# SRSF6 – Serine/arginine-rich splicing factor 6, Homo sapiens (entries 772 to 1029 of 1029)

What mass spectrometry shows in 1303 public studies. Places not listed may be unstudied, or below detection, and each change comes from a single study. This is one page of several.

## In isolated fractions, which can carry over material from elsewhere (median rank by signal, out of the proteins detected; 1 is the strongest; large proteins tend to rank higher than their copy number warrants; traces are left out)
- 16HBE14o- cells, microvesicles  rank 240 of 3800 (1 study)
- U2OS cells, microtubule-enriched residue  rank 210 of 2800 (1 study)
- Expi293F cells, ribosomes  rank 80 of 410 (1 study)
- Huh7 cells, cytoplasm  rank 340 of 5700 (1 study)
- SU-DHL-5 cells, chromatin  rank 260 of 3400 (1 study)
- HL-60 cells, nucleus  rank 200 of 1900 (1 study)
- HD-MB03 cells, nucleus  rank 220 of 2200 (1 study)
- MCF-7 cells, extracellular vesicles  rank 240 of 2400 (2 studies, 24 to 460)
- umbilical vein endothelial cells, mitochondria (Homo sapiens with Acinetobacter baumannii)  rank 270 of 2600 (1 study)
- LNCaP cells, extracellular vesicles  rank 330 of 3800 (1 study)
- MCF7 cells, nucleus  rank 170 of 980 (1 study)
- NALM-6 cells, SMA-resistant membranes  rank 130 of 580 (1 study)
- Huh7 cells, nucleus  rank 370 of 4200 (1 study)
- K562 cells, NP-40-soluble fraction  rank 430 of 5400 (1 study)
- Huh7 cells, polysomes (Homo sapiens with Poliovirus)  rank 190 of 990 (1 study)
- U2OS cells, SDS-insoluble fraction  rank 200 of 1000 (1 study)
- OE21 cells, culture medium  rank 220 of 1200 (1 study)
- HAP1 cells, nucleus  rank 310 of 2400 (1 study)
- AGS cells, extracellular vesicles (Homo sapiens with Helicobacter pylori)  rank 260 of 1600 (1 study)
- Huh7 cells, polysomes (Homo sapiens with Zika virus)  rank 210 of 960 (1 study)
- coronary artery endothelial cells, nucleus  rank 230 of 1200 (1 study)
- HCT116 cells, nucleus  rank 410 of 3500 (3 studies, 400 to 750)
- HEK293T cells, gel filtration complex fractions  rank 280 of 1500 (1 study)
- HEK293 cells, Sarkosyl-soluble fraction  rank 410 of 3300 (1 study)
- AGS cells, extracellular vesicles  rank 270 of 1400 (1 study)
- MIA PaCa-2 cells, culture medium  rank 370 of 2500 (1 study)
- LAPC-4 cells, extracellular vesicles  rank 550 of 5600 (1 study)
- HL-60 cells, SMA-resistant membranes  rank 280 of 1400 (1 study)
- Huh7 cells, polysomes  rank 230 of 990 (1 study)
- HEK293 cells, polysome fractions 11-20  rank 380 of 2300 (1 study)
- liver, RIPA-insoluble fraction  rank 320 of 1600 (1 study)
- Huh7 cells, polysomes (Homo sapiens with Dengue virus)  rank 240 of 880 (1 study)
- SH-SY5Y cells, cell surface  rank 410 of 2300 (1 study)
- virions (Zaire ebolavirus with Homo sapiens)  rank 500 of 3300 (1 study)
- BxPC-3 cells, culture medium  rank 450 of 2600 (1 study)
- MDA-MB-231 cells, cytosol  rank 580 of 4200 (1 study)
- rhabdomyosarcoma cells, membranes  rank 610 of 4500 (1 study)
- NCI-H358 tumoroids, extracellular matrix extract  rank 480 of 2500 (1 study)
- umbilical vein endothelial cells, mitochondria  rank 520 of 2900 (1 study)
- Jurkat cells, extracellular vesicles  rank 660 of 4600 (1 study)
- engineered vascular tissue, ECM-enriched extract (guanidine)  rank 860 of 7800 (1 study)
- retina, extracellular vesicles  rank 360 of 1300 (1 study)
- foreskin fibroblasts, nucleus  rank 670 of 4500 (1 study)
- MDA-MB-468 cells, culture medium  rank 500 of 2400 (1 study)
- 16HBE14o- cells, microvesicles (Homo sapiens with Mycobacteroides abscessus)  rank 680 of 4500 (1 study)
- BEAS-2B cells, cytoplasm  rank 630 of 3800 (1 study)
- brain microvascular endothelial cells, extracellular vesicles  rank 550 of 2900 (1 study)
- U937 cells, culture medium  rank 480 of 2100 (1 study)
- KM12L4a cells, culture medium  rank 570 of 2700 (1 study)
- naive pluripotent stem cells, chromatin  rank 850 of 5600 (1 study)
- HEK293 cells, exported nanoparticle-condensate complexes  rank 610 of 2500 (1 study)
- HEK293 cells, mitochondria  rank 1000 of 7000 (2 studies, 400 to 1700)
- T128 cells, cell surface  rank 650 of 2800 (1 study)
- HEK293T cells, extracellular vesicles  rank 810 of 4200 (1 study)
- MIHA cells, extracellular vesicles  rank 530 of 1800 (1 study)
- KE-37 cells, centrosomes  rank 710 of 3000 (1 study)
- HEK293T cells, FUS droplets  rank 660 of 2400 (1 study)
- HEK293 cells, polysome fractions 9-10  rank 720 of 2900 (1 study)
- SiHa cells, cytoplasm  rank 630 of 2200 (1 study)
- RPE1 cells, DNA-protein cross-links  rank 650 of 2200 (1 study)
- HEK293F cells, cytosol  rank 790 of 2900 (1 study)
- fetal cortex cerebroids, cellular CHAPS-soluble fraction  rank 770 of 2700 (1 study)
- HEK293 cells, cytosol  rank 900 of 3500 (1 study)
- HCT116 cells, cytoplasm  rank 880 of 3200 (1 study)
- foreskin fibroblasts, cytoplasm  rank 1200 of 5900 (1 study)
- iPSC-derived cortical neurons, insoluble fraction  rank 960 of 3200 (1 study)
- colorectal cancer cell lines, culture medium  rank 1100 of 4100 (1 study)
- A549 cells, early endosomes (Homo sapiens with Influenza A virus)  rank 1500 of 7400 (1 study)
- HBEC34-KT cells, culture medium  rank 1300 of 5000 (1 study)
- pancreatic cancer cell lines, culture medium  rank 1200 of 4100 (1 study)
- neuroblastoma xenograft, plasma membrane  rank 1200 of 4300 (1 study)
- SW480 cells, culture medium  rank 1300 of 5100 (1 study)
- LS1034 cells, culture medium  rank 1400 of 5700 (1 study)
- engineered vascular tissue, soluble extract  rank 2100 of 8100 (1 study)
- fibroblasts, nucleus (Homo sapiens with Murine respirovirus)  rank 1900 of 6600 (1 study)
- fibroblasts, nucleus  rank 1900 of 6600 (1 study)

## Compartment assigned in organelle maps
- nucleus  NCI-H1975 cells, NCI-H2009 cells, NCI-H727 cells, MRC-5 cells, U2OS cells, HEK293 cells, SGBS preadipocytes, THP-1 cells, CFBE41o- cells
- high-density nucleosol, including ribosome  HCC827 cells, MCF7 cells, NCI-H322 cells, U251 cells

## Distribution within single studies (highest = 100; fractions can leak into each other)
- RS4;11 cells cell surface 100, REH cells cell surface 90, BEL-1 cells cell surface 57, KOPN-8 cells cell surface 27, down to EBV B lymphoblastoid cells cell surface 24
- KYSE-270 cells 100, SU.86.86 cells 93, TT cells 60, COR-L24 cells 30
- 2102Ep cells 100, embryonic stem cells 96, foreskin fibroblasts 47
- induced pluripotent stem cells 100, iPSC-derived endothelial cells 39, HUVEC 25
- SW1990 cells 100, PANC-1 cells 23, Panc 10.05 cells 16, AsPC-1 cells 16, down to HPAC cells 9
- PH5CH-LTm cells 100, PH5CM-LTb1 cells 87, Huh7 cells 73, Hep3B cells 71, down to PLC/PRF/5 cells 44
- GIN28 cells 100, GIN31 cells 71, GIN8 cells 71, astrocytes 42
- GIN28 cells membranes 100, GIN8 cells membranes 71, astrocytes membranes 49, GIN31 cells membranes 46
- fractions of HEK293T cells: microsomes 100, whole 26, REEP5-positive ER membrane vesicles 15
- fractions of HEK293T cells: microsomes 100, whole 20, SEC61b-positive ER membrane vesicles 14
- fractions of MDA-MB-231 cells: small extracellular vesicles 100, large extracellular vesicles 18, blebbisomes 13, motile vesicles 7

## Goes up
- CR-1-31-B (10 nM, 36 h) vs DMSO [human A375 melanoma cells]: 1.6× (n=4)
- NS1 G184R vs NS1 G184 virus (dsRNA-binding mutant, F103/M106 background) [human A549 cells]: 1.6× (n=6)
- triciribine (6 h) vs DMSO (6 h) [human ALL-SIL T-cell acute lymphoblastic leukemia cells]: 1.9× (n=4)
- SARS-CoV-2 infection vs mock [primary human brain astrocytes cultured from healthy cortical tissue]: 1.4× (n=3)
- HIV-1 and SARS-CoV-2 co-infection vs mock [primary human brain astrocytes cultured from healthy cortical tissue]: 1.6× (n=3)
- triple-negative breast tumor vs matched adjacent non-tumor tissue [surgically resected breast tissue from patients with triple-negative breast cancer]: 1.7× (n=9)
- colorectal cancer tumor vs adjacent normal tissue [colon tissue from colorectal cancer patients]: 1.7× (n=45)
- Plasmax vs EMEM culture medium [human CRL-1620 brain cancer cells]: quantified only in Plasmax (n=3)
- invasive carcinoma vs FOXJ1-negative epithelium [laser-microdissected epithelial cells from human fallopian tube lesions and high-grade serous carcinoma]: 1.5× (n=6)
- MERS-CoV infection (24 h) vs mock [human Huh7 hepatoma cells]: 1.3× (n=3)
- poliovirus (3 h) vs mock [polysomes isolated from human Huh7 cells]: 1.9× (n=3)
- poliovirus (4 h) vs mock [polysomes isolated from human Huh7 cells]: 3× (n=3)
- Zika virus infection vs mock, in empty-vector control cells [human Huh7.5 hepatoma cells transduced with lentivirus]: 1.9× (n=4)
- iPSC 201B7 vs parental dermal fibroblasts [human induced pluripotent stem cells 201B7 vs human dermal fibroblasts HDF1388 in culture]: 2.1× (n=3)
- aneurysm tissue without thrombus vs control aorta [infrarenal abdominal aorta tissue from human adults]: 1.5× (n=5)
- lesional psoriasis skin vs healthy control skin [laser-microdissected inner epidermis (excluding stratum corneum) of human skin biopsies]: 1.9× (n=8)
- JC polyomavirus infection (day 14) vs mock infection [small extracellular vesicles from the supernatant of human iPSC-derived astrocytes]: 4.6× (n=4)
- JC polyomavirus infection (day 28) vs mock infection [small extracellular vesicles from the supernatant of human iPSC-derived astrocytes]: 8.1× (n=4)
- day 7 of neuronal differentiation vs undifferentiated iPSCs [human KOLF2.1J iPSCs differentiated into neurons in culture]: 1.6× (n=5)
- day 21 of neuronal differentiation vs undifferentiated iPSCs [human KOLF2.1J iPSCs differentiated into neurons in culture]: 1.5× (n=5)
- day 28 of neuronal differentiation vs undifferentiated iPSCs [human KOLF2.1J iPSCs differentiated into neurons in culture]: 1.8× (n=5)
- day 1 vs day 0 of doxycycline-induced NGN3 differentiation [human NGN3-inducible iPSC-derived neurons (NGN3m line) differentiated in culture]: 1.8× (n=3)
- day 3 vs day 0 of doxycycline-induced NGN3 differentiation [human NGN3-inducible iPSC-derived neurons (NGN3m line) differentiated in culture]: 2× (n=3)
- day 5 vs day 0 of doxycycline-induced NGN3 differentiation [human NGN3-inducible iPSC-derived neurons (NGN3m line) differentiated in culture]: 1.6× (n=3)
- HSV-1 (MOI 1, 5 days) vs mock infection [human iPSC-derived (KOLF2.1J) neurons differentiated for 21 days]: 1.5× (n=3)
- HSV-1 (MOI 5, 5 days) vs mock infection [human iPSC-derived (KOLF2.1J) neurons differentiated for 21 days]: 1.7× (n=3)
- triciribine (24 h) vs DMSO (24 h) [human KASUMI-10 acute lymphoblastic leukemia cells]: 1.3× (n=4)
- hepatocellular carcinoma tumor vs adjacent non-tumor tissue [liver tissue from patients with hepatocellular carcinoma]: 1.5× (n=124)
- large cell carcinoma vs adenocarcinoma [early-stage non-small cell lung cancer tumours]: 1.4× (n=22)
- co-culture with neural progenitor cells vs spheroids alone [human MCF-7 breast cancer cells FACS-sorted from 3D spheroids]: 1.5× (n=4)
- acinar cell carcinoma vs normal [formalin-fixed paraffin-embedded pancreas tissue from people]: 2× (n=9)
- pancreatoblastoma vs normal [formalin-fixed paraffin-embedded pancreas tissue from people]: 2.8× (n=9)
- cisplatin-induced drug-resistant cells vs parental [single human PC3 prostate cancer cells]: 1.9× (n=72)
- oxaliplatin vs untreated, both with OGT knockdown [human SW620 colorectal cancer cells]: 2× (n=3)
- IDN-6556 added to TNF plus Smac mimetic (7 h) [culture supernatant of human U937 cells]: 2.6× (n=4)

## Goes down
- day 70 vs day 0 of differentiation [human cerebral organoids derived from stem cells]: 1.4× (n=4)
- day 120 vs day 0 of differentiation [human cerebral organoids derived from stem cells]: 1.5× (n=4)
- 90 days of differentiation vs undifferentiated stem cells [human neocortex-derived neuroepithelial stem cell cultures]: 1.7× (n=3)
- Q-VD-OPh vs DMSO vehicle [normal human epidermal keratinocytes cultured from neonatal foreskin]: quantified only in DMSO vehicle (n=3)
- Httex1 72Q vs Httex1 16Q [urea-soluble insoluble fraction of human HEK293 cells transfected with huntingtin exon 1 constructs]: 1.7× (n=3)
- MVO26630 (AEP inhibitor, 24 h) vs untreated [human HEK293 cells]: 1.6× (n=3)
- MG132 vs DMSO in cysteine-free medium [human HEK293T cells]: 1.6× (n=4)
- 14 days on 3D PDMS scaffolds vs day 0 [CD34-positive hematopoietic stem cells from mobilized peripheral blood of healthy donors, expanded in vitro]: 1.8× (n=4)
- day 12 of hepatogenic differentiation vs day 0 undifferentiated [human induced pluripotent stem cells undergoing hepatogenic differentiation]: 3.5× (n=4)
- day 12 of HC3X differentiation vs day 0 undifferentiated [human induced pluripotent stem cells undergoing hepatogenic differentiation]: 5.3× (n=4)
- day 20 of HC3X differentiation vs day 0 undifferentiated [human induced pluripotent stem cells undergoing hepatogenic differentiation]: 5.2× (n=4)
- miR-940 overexpression vs control pre-miR transfection [human HT-1080 fibrosarcoma cells]: 1.5× (n=4)
- ionizing radiation-induced senescence vs proliferating cells [human hTERT RPE-1 retinal pigment epithelial cells]: 2.1× (n=4)
- 5 uM alpha-amanitin (24 h) vs DMSO control [secretome (conditioned medium) of human Huh-7 cells]: 1.5× (n=2)
- Inflachromene (5 days) vs untreated [proliferative early-passage human IMR90 lung fibroblasts]: 2× (n=3)
- induced hepatocytes vs iPSCs, both control [induced hepatocytes differentiated from human iPSCs in culture vs human induced pluripotent stem cells]: 3.9× (n=5)
- 9 days of differentiation vs undifferentiated iPSCs [human iPSC-derived NGN2-induced glial-free excitatory neurons (igNeurons) differentiated from iPSCs]: 1.6× (n=3)
- day 40 neurons vs undifferentiated iPSCs [human iPSC-derived NGN2-induced glial-free excitatory neurons (igNeurons) differentiated from iPSCs]: 4.8× (n=3)
- iPSC-derived endothelial cells (day 21) vs undifferentiated iPSCs [human iPSC-derived endothelial cells vs human induced pluripotent stem cells]: 2.5× (n=3)
- day 17 of differentiation vs day 0 [human induced pluripotent stem cells differentiated into keratinocytes in culture]: 2.4× (n=5)
- day 13 of differentiation vs day 0 iPSCs [human Ff-I01 iPSCs differentiated into hepatocyte-like cells in 2D culture]: 1.4× (n=3)
- day 17 of differentiation vs day 0 iPSCs [human Ff-I01 iPSCs differentiated into hepatocyte-like cells in 2D culture]: 1.8× (n=2)
- day 21 of differentiation vs day 0 iPSCs [human Ff-I01 iPSCs differentiated into hepatocyte-like cells in 2D culture]: 2.2× (n=3)
- MYLIP knockdown vs non-targeting control [lysosomes isolated by Lyso-IP from human K562 CRISPRi cells (total lysosomal extract)]: 1.7× (n=3)
- ATP6V1E1 knockdown vs non-targeting control [lysosomes isolated by Lyso-IP from human K562 CRISPRi cells (total lysosomal extract)]: 2.1× (n=3)
- differentiation day 3 (72 h) vs proliferating myoblasts (day -1) [immortalized human KM155C25 skeletal muscle satellite cells]: 1.9× (n=3)
- differentiation day 4 (96 h) vs proliferating myoblasts (day -1) [immortalized human KM155C25 skeletal muscle satellite cells]: 2.1× (n=3)
- M1 macrophages vs monocytes [monocyte-derived myeloid cells from healthy human blood donors vs monocytes from healthy human blood donors]: 2× (n=3)
- M2 macrophages vs monocytes [monocyte-derived myeloid cells from healthy human blood donors vs monocytes from healthy human blood donors]: 1.9× (n=3)
- palbociclib (7 days) vs DMSO, in serum-containing medium [human MDA-MB-231 breast cancer cells]: 2.2× (n=2)
- palbociclib (7 days) vs DMSO, serum-free medium for the last 24 h [human MDA-MB-231 breast cancer cells]: 1.8× (n=3)
- day 120 vs day 40 in hSYN1::dTomato+ neurons [hSYN1::dTomato-positive cells FACS-sorted from telencephalic organoids grown from human H9 dual reporter stem cells]: 1.3× (n=3)
- BCL2 inhibitor (72 h) vs DMSO [human high-grade serous ovarian cancer cells]: 1.6× (n=3)
- day 59 duct-like organoids vs day 13 pancreatic progenitors [pancreatic cells differentiated in vitro from human embryonic stem cell line HUES8]: 1.4× (n=3)
- PC3 prostate cancer cells vs benign RWPE-1 cells, both in MEM [human PC3 prostate cancer cells vs human RWPE-1 benign prostate epithelial cells]: 1.9× (n=3)
- day 8 vs day 0 of neuronal induction, 2D culture [human ReNcell neural stem cells differentiated into neurons]: 1.7× (n=2)
- palbociclib alone (enlarged) vs palbociclib plus Torin1 for 6 days [human RPE1 cells arrested in G1 with palbociclib]: 1.3× (n=3)
- enlarged cells vs contact-inhibited cells, both in palbociclib for 6 days [human RPE1 cells arrested in G1 with palbociclib]: 1.3× (n=3)
- retinoic acid in 10% FBS for 6 days vs undifferentiated [human SH-SY5Y neuroblastoma cells]: 2.1× (n=3)
- retinoic acid then retinoic acid plus TPA in 10% FBS for 6 days vs undifferentiated [human SH-SY5Y neuroblastoma cells]: 2× (n=3)
- retinoic acid in 3% FBS for 6 days vs undifferentiated [human SH-SY5Y neuroblastoma cells]: 1.8× (n=3)
- retinoic acid then retinoic acid plus TPA in 3% FBS for 6 days vs undifferentiated [human SH-SY5Y neuroblastoma cells]: 1.7× (n=3)
- differentiation for 10 days vs undifferentiated, wild type [human SH-SY5Y neuroblastoma cells]: 1.7× (n=3)
- 2 days after wounding vs 1 day after wounding [full-thickness skin biopsies from leg wounds of healthy older adults]: 2× (n=14)
- 7 days after wounding vs 1 day after wounding [full-thickness skin biopsies from leg wounds of healthy older adults]: 1.4× (n=14)
- MZ1-resistant vs parental [human SUM159 breast cancer cells]: 2× (n=4)
- reconditioning with whole blood vs decellularized [tissue-engineered human veins]: 1.5× (n=15)
- aging vs control [human WI-38 fibroblast cells]: 2.4×

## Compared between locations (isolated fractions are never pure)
- embryonal carcinoma cells vs foreskin fibroblasts [Homo sapiens]: 2.3× higher (n=3)
- late vs early endosomes, infected without amphotericin B [Homo sapiens A549 cells]: 2.2× lower (n=3)
- primary adipocytes vs stromal vascular fraction [Homo sapiens]: 1.9× lower (n=7)
- immune-enriched vs tumor-enriched cellular neighborhood [archival FFPE triple-negative breast cancer tissue, laser-microdissected cellular neighborhoods]: 1.6× lower (n=4)
- CAF secretome vs colorectal cancer cell secretome [Homo sapiens culture medium]: 1.6× lower (n=9)
- nucleus vs cytosol, resting cells [Homo sapiens CD4+ T cells]: 3.5× higher (n=3)
- isolated cerebral vessels vs bulk cortical tissue [cortical brain tissue of healthy adult humans]: 9× higher (n=4)
- nucleus vs cytoplasm in mock-infected cells [Homo sapiens cultured cells]: 29× higher (n=4)
- embryonic stem cells vs foreskin fibroblasts [Homo sapiens]: 2.1× higher (n=3)
- fibroblastic foci vs IPF alveoli [laser-capture microdissected formalin-fixed lung tissue from humans]: 1.5× lower (n=12)
- fibroblasts vs iPSCs [Homo sapiens]: 1.5× lower (n=3)
- foreskin fibroblasts vs H9 embryonic stem cells [Homo sapiens]: 1.4× lower (n=3)
- foreskin fibroblasts vs HS980 embryonic stem cells [Homo sapiens]: 1.6× lower (n=3)
- nuclear vs cytoplasmic fraction, mock-infected [Homo sapiens foreskin fibroblasts]: 2.6× higher (n=3)
- nuclear fraction vs cytoplasmic fraction [Homo sapiens HEK293F cells]: 30× higher (n=4)
- microsomes vs cell lysate [human HEK293T cells expressing cleavable epitope-tagged REEP5]: 3.7× higher (n=3)
- microsomes vs cell lysate [human HEK293T cells expressing cleavable epitope-tagged SEC61b]: 4.9× higher (n=3)
- HUVECs vs iPSCs [Homo sapiens]: 3.4× lower (n=3)
- neurites vs somata, wild-type ZNF804A [Homo sapiens iPSC-derived cortical neurons]: 2.7× lower (n=5)
- KURAMOCHI vs NIHOVCAR3 cells [Homo sapiens]: 1.5× lower (n=6)
- CD44-negative GLAST-negative oligodendrocyte-like cells vs CD44-positive GLAST-positive astrocyte-like cells [sorted cells of the IDH1-mutant astrocytoma-derived line LGG275 after growth factor withdrawal]: 2.4× higher (n=3)
- MoVes vs small EVs [extracellular vesicles from human MDA-MB-231 breast cancer cells]: 14× lower (n=3)
- nucleus vs cytosol [human neural stem cells]: 1.8× higher (n=4)
- hSYN1::dTomato+ neurons vs SOX2::EGFP+ progenitors at day 60 [Homo sapiens]: 1.4× lower (n=3)
- hSYN1::dTomato+ neurons vs SOX2::EGFP+ progenitors at day 90 [Homo sapiens]: 1.5× lower (n=3)
- hSYN1::dTomato+ neurons vs SOX2::EGFP+ progenitors at day 120 [Homo sapiens]: 1.3× lower (n=3)
- stroma vs tumor epithelium [Homo sapiens]: 2.8× lower (n=15)
- small extracellular vesicles vs cell lysate [human SW480 colorectal cancer cells]: quantified only in SW480 lysate (n=3)
- small membrane-bound remnants vs cell lysate [human SW480 colorectal cancer cells]: quantified only in SW480 lysate (n=3)
- whole adipose tissue vs stromal vascular fraction [Homo sapiens]: 2.1× lower (n=7)

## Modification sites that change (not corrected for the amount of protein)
- K143 acetylation (Q13247): MS-275 (3 µM, 24 h) vs untreated [human HAP1 cells]: 1.4× higher (n=3)
- S118 phosphorylation (Q13247): vvDD-IL2 vaccinia virus infection vs mock [human PANC-1 pancreatic carcinoma cells]: 1.5× higher (n=4)
- S119 phosphorylation (Q13247): vvDD-IL2 vaccinia virus infection vs mock [human PANC-1 pancreatic carcinoma cells]: 1.5× higher (n=4)
- S119 phosphorylation (Q13247): DYRK1A(WT)-SFB overexpression vs parental [human RPE-1 retinal pigment epithelial cells]: 1.6× lower (n=4)
- S119 phosphorylation (Q13247): kinase-dead DYRK1A(K188R)-SFB vs wild-type DYRK1A-SFB overexpression [human RPE-1 retinal pigment epithelial cells]: 1.7× higher (n=4)
- S190 phosphorylation (Q13247): brigatinib (2.5 µM, 1 h) vs untreated [human OVCAR-8 ovarian cancer cells]: 3× higher (n=3)
- S190 phosphorylation (Q13247): MRTX1257 (24 h) vs DMSO [human SW837 colorectal cancer cells]: 2.6× higher (n=4)
- S190 phosphorylation (Q13247): MRTX1257 (72 h) vs DMSO [human SW837 colorectal cancer cells]: 3.1× higher (n=4)
- S192 phosphorylation (Q13247): MRTX1257 (24 h) vs DMSO [human MIA PaCa-2 pancreatic cancer cells]: 3.7× higher (n=4)
- S192 phosphorylation (Q13247): brigatinib (2.5 µM, 1 h) vs untreated [human OVCAR-8 ovarian cancer cells]: 2.9× higher (n=3)
- S196 phosphorylation (Q13247): MRTX1257 (72 h) vs DMSO [human SW837 colorectal cancer cells]: 11× higher (n=4)
- S265 phosphorylation (Q13247): MRTX1257 (24 h) vs DMSO [human MIA PaCa-2 pancreatic cancer cells]: 1.9× higher (n=4)
- S265 phosphorylation (Q13247): SCF (8 min) vs untreated [human skin-derived mast cells cultured from skin]: 5× higher (n=3)
- S265 phosphorylation (Q13247): SCF (30 min) vs untreated [human skin-derived mast cells cultured from skin]: 4.6× higher (n=3)
- S265 phosphorylation (Q13247): SCF (8 min) vs untreated [human skin-derived mast cells cultured from foreskin tissue]: 5× higher (n=3)
- S265 phosphorylation (Q13247): SCF (30 min) vs untreated [human skin-derived mast cells cultured from foreskin tissue]: 4.6× higher (n=3)
- S301 phosphorylation (Q13247): RICTOR shRNA vs scrambled shRNA, both not irradiated [human ACHN kidney cancer cells with RICTOR shRNA vs human ACHN kidney cancer cells with scrambled shRNA]: 22× higher (n=4)
- S301 phosphorylation (Q13247): cisplatin for 24 h vs untreated, V5 control cells [human OVCAR5 ovarian cancer cells]: 5.3× higher (n=4)
- S301 phosphorylation (Q13247): DYRK1B-SFB overexpression (doxycycline, 36 h) vs DYRK1B control line [human RPE1 epithelial cells]: 1.5× lower (n=2)
- S303 phosphorylation (Q13247): HBSS starvation (1 h) vs fed DMEM [human A549 cells]: 1.6× lower (n=6)
- S303 phosphorylation (Q13247): Humanin (200 nM, 12 h) vs untreated [patient-derived glioblastoma stem-like cells grown in culture]: 3.2× higher (n=3)
- S303 phosphorylation (Q13247): MRTX1257 (72 h) vs DMSO [human NCI-H358 lung cancer cells]: 1.5× higher (n=4)
- S303 phosphorylation (Q13247): cisplatin for 24 h vs untreated, V5-CT45 cells [human OVCAR5 ovarian cancer cells]: 1.7× lower (n=4)
- S303 phosphorylation (Q13247): USP7 inhibitor (2 h) vs untreated [human retinal pigment epithelial cells]: 1.4× lower (n=3)
- S303 phosphorylation (Q13247): USP7 inhibitor (4 h) vs untreated [human retinal pigment epithelial cells]: 1.7× lower (n=2)
- S303 phosphorylation (Q13247): okadaic acid vs untreated [human retinal pigment epithelial cells]: 1.5× lower (n=3)
- S303 phosphorylation (Q13247): DYRK1B-SFB overexpression (doxycycline, 36 h) vs DYRK1B control line [human RPE1 epithelial cells]: 1.4× lower (n=2)
- S303 phosphorylation (Q13247): 2 µM rosiglitazone vs solvent control [differentiated human SGBS adipocytes at day 12]: 1.9× higher (n=4)
- S303 phosphorylation (Q13247): differentiated adipocytes (solvent) vs preadipocytes [differentiated human SGBS adipocytes at day 12 vs human SGBS preadipocytes]: 2.5× lower (n=4)
- S303 phosphorylation (Q13247): 8 days vs 0 min of differentiation [human pluripotent stem cells differentiating into cerebral organoids]: 1.4× lower (n=4)
- S314 phosphorylation (Q13247): activation for 6 h vs unstimulated [human Jurkat T cells]: 1.9× higher (n=3)
- S314 phosphorylation (Q13247): SCF (8 min) vs untreated [human skin-derived mast cells cultured from skin]: 2.3× lower (n=3)
- S314 phosphorylation (Q13247): SCF (30 min) vs untreated [human skin-derived mast cells cultured from skin]: 3.2× lower (n=3)
- S314 phosphorylation (Q13247): SCF (8 min) vs untreated [human skin-derived mast cells cultured from foreskin tissue]: 2.3× lower (n=3)
- S314 phosphorylation (Q13247): SCF (30 min) vs untreated [human skin-derived mast cells cultured from foreskin tissue]: 3.2× lower (n=3)
- S316 phosphorylation (Q13247): MRTX1257 (24 h) vs DMSO [human NCI-H358 lung cancer cells]: 1.5× higher (n=4)
- S316 phosphorylation (Q13247): MRTX1257 (24 h) vs DMSO [human MIA PaCa-2 pancreatic cancer cells]: 1.7× higher (n=4)
- S316 phosphorylation (Q13247): z-VAD-FMK added to carfilzomib vs carfilzomib alone [human MM.1S multiple myeloma cells]: 4.9× lower (n=3)
- S316 phosphorylation (Q13247): SCF (8 min) vs untreated [human skin-derived mast cells cultured from skin]: 2× lower (n=3)
- S316 phosphorylation (Q13247): SCF (30 min) vs untreated [human skin-derived mast cells cultured from skin]: 2.8× lower (n=3)
- S316 phosphorylation (Q13247): SCF (8 min) vs untreated [human skin-derived mast cells cultured from foreskin tissue]: 2× lower (n=3)
- S316 phosphorylation (Q13247): SCF (30 min) vs untreated [human skin-derived mast cells cultured from foreskin tissue]: 2.8× lower (n=3)
- S316 phosphorylation (Q13247): MRTX1257 (24 h) vs DMSO [human SW837 colorectal cancer cells]: 2.2× higher (n=4)
- S316 phosphorylation (Q13247): MRTX1257 (72 h) vs DMSO [human SW837 colorectal cancer cells]: 3.3× higher (n=4)
- S84 phosphorylation (Q13247): vvDD-IL2 vaccinia virus infection vs mock [human PANC-1 pancreatic carcinoma cells]: 1.3× higher (n=4)
- S84 phosphorylation (Q13247): USP7 inhibitor (2 h) vs untreated [human retinal pigment epithelial cells]: 1.3× higher (n=3)
- S84 phosphorylation (Q13247): USP7 inhibitor (4 h) vs untreated [human retinal pigment epithelial cells]: 1.5× higher (n=2)
- S84 phosphorylation (Q13247): okadaic acid vs untreated [human retinal pigment epithelial cells]: 3× higher (n=3)
- S86 phosphorylation (Q13247): vvDD-IL2 vaccinia virus infection vs mock [human PANC-1 pancreatic carcinoma cells]: 1.4× higher (n=4)
- S92 phosphorylation (Q13247): USP7 inhibitor (2 h) vs untreated [human retinal pigment epithelial cells]: 1.5× higher (n=3)
- S92 phosphorylation (Q13247): USP7 inhibitor (4 h) vs untreated [human retinal pigment epithelial cells]: 2.2× higher (n=2)
- S92 phosphorylation (Q13247): okadaic acid vs untreated [human retinal pigment epithelial cells]: 2× higher (n=3)
- S93 phosphorylation (Q13247): USP7 inhibitor (2 h) vs untreated [human retinal pigment epithelial cells]: 2.6× higher (n=3)
- S93 phosphorylation (Q13247): USP7 inhibitor (4 h) vs untreated [human retinal pigment epithelial cells]: 4.2× higher (n=2)
- S93 phosphorylation (Q13247): okadaic acid vs untreated [human retinal pigment epithelial cells]: 5× higher (n=3)
- T146 phosphorylation (Q13247): vvDD-IL2 vaccinia virus infection vs mock [human PANC-1 pancreatic carcinoma cells]: 1.6× higher (n=4)